**Urocanate hydratase (hutU), Klebsiella pneumoniae**

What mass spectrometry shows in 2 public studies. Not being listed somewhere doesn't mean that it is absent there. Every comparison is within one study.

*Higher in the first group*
- human serum vs RPMI 1640 medium (2 h) — Klebsiella pneumoniae strain AJ055 bacterial cultures — 1.6-fold (n=6)
- resistant vs sensitive strain, both grown with 5.8 µmol/L PaDBS1R1 — PaDBS1R1-resistant Klebsiella pneumoniae grown in LB medium vs PaDBS1R1-sensitive Klebsiella pneumoniae grown in LB medium — 6.4-fold (n=3)

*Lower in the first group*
- PaDBS1R1 (5.8 µmol/L) vs untreated, in sensitive strain — PaDBS1R1-sensitive Klebsiella pneumoniae grown in LB medium — 3.8-fold (n=3)